**LAMC2 (Laminin subunit gamma 2) in Sus scrofa [F1S662]**

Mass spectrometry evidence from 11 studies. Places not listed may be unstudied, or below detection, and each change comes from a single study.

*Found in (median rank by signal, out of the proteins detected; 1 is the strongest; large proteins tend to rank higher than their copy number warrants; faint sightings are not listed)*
anterior pituitary cells — rank 49 of 6400 (1 study)
vocal fold — rank 530 of 1600 (1 study)
lung — rank 740 of 2800 (2 studies, 340 to 1100)
pancreatic ductal organoids — rank 1600 of 8300 (1 study)
IPEC-J2 cells — rank 1000 of 2000 (1 study)
IPEC-J2 cells (Sus scrofa with Salmonella enterica) — rank 1100 of 2100 (1 study)
pituitary gland — rank 2000 of 6400 (1 study)
breast — rank 1400 of 2200 (1 study)
lung lower lobe — rank 1900 of 3200 (1 study)
stomach pylorus — rank 2000 of 3000 (1 study)
endometrium — rank 3200 of 5100 (1 study)

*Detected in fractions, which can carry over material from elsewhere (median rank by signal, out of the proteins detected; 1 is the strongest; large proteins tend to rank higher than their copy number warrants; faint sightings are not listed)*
breast, decellularized extracellular matrix — rank 140 of 1300 (1 study)